TBL2, Transducin beta like 2 in Equus caballus

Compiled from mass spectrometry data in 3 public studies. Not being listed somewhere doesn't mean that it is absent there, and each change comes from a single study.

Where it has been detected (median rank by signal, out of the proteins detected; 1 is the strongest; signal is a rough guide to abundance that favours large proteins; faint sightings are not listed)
articular cartilage: rank 1500 of 3000 (1 study)
myofibroblasts: rank 2000 of 3200 (1 study)
superficial digital flexor tendon: rank 2400 of 4600 (1 study)
common digital extensor tendon: rank 2300 of 3800 (1 study)
deep digital flexor tendon: rank 2500 of 3900 (1 study)